RAB21 Ras-related protein Rab-21 in Canis lupus [P55745]

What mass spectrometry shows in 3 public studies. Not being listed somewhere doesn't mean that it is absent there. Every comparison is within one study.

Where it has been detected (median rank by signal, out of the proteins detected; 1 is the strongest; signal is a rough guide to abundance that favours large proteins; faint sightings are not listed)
* mammary tumor | rank 710 of 2000 (1 study)
* endothelial colony-forming cells | rank 2100 of 7200 (1 study)

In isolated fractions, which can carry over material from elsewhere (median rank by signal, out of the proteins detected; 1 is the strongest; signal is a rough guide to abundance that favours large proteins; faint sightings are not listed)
* dog uterine stromal cells, extracellular vesicles | rank 490 of 2200 (1 study)